Ell2, RNA polymerase II elongation factor ELL2, Mus musculus

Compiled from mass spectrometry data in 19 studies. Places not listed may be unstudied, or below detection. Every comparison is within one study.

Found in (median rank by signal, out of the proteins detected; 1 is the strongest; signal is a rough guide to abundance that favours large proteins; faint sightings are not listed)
bone marrow-derived macrophages [no. 4000 of 6100 (1 study)]
Th2 cells [no. 5000 of 7200 (1 study)]
B cells [no. 5200 of 7500 (1 study)]

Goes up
anti-IgM + anti-CD40 + IL-4 (40 h) vs naive, in B cells purified from lymph nodes of adult C57BL/6 mice: quantified only in IgM + CD40 + IL-4 (n=3)
anti-IgM + IL-4 (40 h) vs naive, in B cells purified from lymph nodes of adult C57BL/6 mice: quantified only in IgM + IL-4 (n=3)
CD3/CD28 activation for 24 h vs non-stimulated, empty vector, in primary CD4+ T cells from mice transduced with an empty vector: 3.7-fold (n=4)
CD3/CD28 activation for 48 h vs non-stimulated, empty vector, in primary CD4+ T cells from mice transduced with an empty vector: 4.4-fold (n=4)
LPS (24 h) vs untreated, in wild type cells, in immortalized adult-derived mouse microglial (IMG) cells: 2.7-fold (n=3)
LPS (24 h) vs untreated, in Kdm5b knockout cells, in immortalized adult-derived mouse microglial (IMG) cells: 2.6-fold (n=3)
Slc6a6 (TauT) knockout vs wild type, in Lin-negative leukemia stem cells sorted from spleens of leukemic mice: 1.9-fold (n=5)
CpG vs mock, in MutuDC dendritic cell line from mouse: quantified only in CpG (n=3)
cerulein-induced acute pancreatitis vs sham, in pancreas of mice: 6.4-fold (n=6)
LPS vs untreated, in ROSA control knockout cells, in RAW264.7-Dox-Cas9 mouse macrophage cells with Cas9 induced by doxycycline: 2.3-fold (n=3)

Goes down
GATA-2 -77 enhancer mutant vs wild type, in FACS-sorted blood progenitor cells from mice: 2.1-fold (n=3)
LPS plus dexamethasone vs LPS alone (24 h), in bone marrow-derived macrophages differentiated in vitro with M-CSF from C57BL/6J mice: 1.9-fold (n=4)
DSS colitis day 80 vs healthy, in decellularized extracellular matrix of colon from mice: 5.9-fold (n=5)

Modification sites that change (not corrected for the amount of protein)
S304 phosphorylation (Q3UKU1): chronic insulin vs untreated, both insulin-stimulated, in mouse 3T3-L1 adipocytes differentiated in culture: 1.6-fold higher (n=4)
S304 phosphorylation (Q3UKU1): Ybx1 shRNA knockdown vs non-targeting shRNA, in mouse Ba/F3 pro-B cells expressing JAK2 V617F: 1.8-fold lower (n=4)
S315 phosphorylation (Q3UKU1): JAK2 V617F vs wild-type JAK2, both untreated, in mouse Ba/F3 pro-B cells expressing JAK2: quantified only in V617F untreated (n=4)
S315 phosphorylation (Q3UKU1): pilocarpine-induced status epilepticus vs mock treatment, both 24 h after, diazepam given to both, in hippocampus of adult male C57BL/6N mice: 1.3-fold higher (n=4)
S315 phosphorylation (Q3UKU1): long-acting glucagon analogue vs vehicle, chow diet, in liver of mice: 2-fold higher (n=4)
S315 phosphorylation (Q3UKU1): 450 mOsm/l medium vs 350 mOsm/l control, both at 37 °C, in quiescent primary lung fibroblasts from mice, grown to confluence in culture: 1.4-fold higher (n=2)
S315 phosphorylation (Q3UKU1): 32 °C vs 37 °C, both in 350 mOsm/l medium, in quiescent primary lung fibroblasts from mice, grown to confluence in culture: 1.5-fold higher (n=2)
S501 phosphorylation (Q3UKU1): chronic insulin vs untreated, both insulin-stimulated, in mouse 3T3-L1 adipocytes differentiated in culture: 1.8-fold higher (n=4)
S501 phosphorylation (Q3UKU1): TNF vs untreated, both insulin-stimulated, in mouse 3T3-L1 adipocytes differentiated in culture: 1.5-fold higher (n=4)
S501 phosphorylation (Q3UKU1): TNF vs untreated, both unstimulated, in mouse 3T3-L1 adipocytes differentiated in culture: 1.5-fold higher (n=4)
S501 phosphorylation (Q3UKU1): JAK2 V617F vs wild-type JAK2, both untreated, in mouse Ba/F3 pro-B cells expressing JAK2: 1.7-fold higher (n=4)
S501 phosphorylation (Q3UKU1): quizartinib (24 h) vs untreated, in mouse Ba/F3 cells expressing FLT3-ITD with the insertion in the juxtamembrane domain: 1.8-fold higher (n=4)
S501 phosphorylation (Q3UKU1): pilocarpine-induced status epilepticus vs mock treatment, both 24 h after, diazepam given to both, in hippocampus of adult male C57BL/6N mice: 1.3-fold higher (n=4)
S501 phosphorylation (Q3UKU1): long-acting glucagon analogue vs vehicle, chow diet, in liver of mice: 2-fold higher (n=4)
S501 phosphorylation (Q3UKU1): 450 mOsm/l medium vs 350 mOsm/l control, both at 37 °C, in quiescent primary lung fibroblasts from mice, grown to confluence in culture: 1.5-fold higher (n=2)
S501 phosphorylation (Q3UKU1): 32 °C vs 37 °C, both in 350 mOsm/l medium, in quiescent primary lung fibroblasts from mice, grown to confluence in culture: 1.5-fold higher (n=2)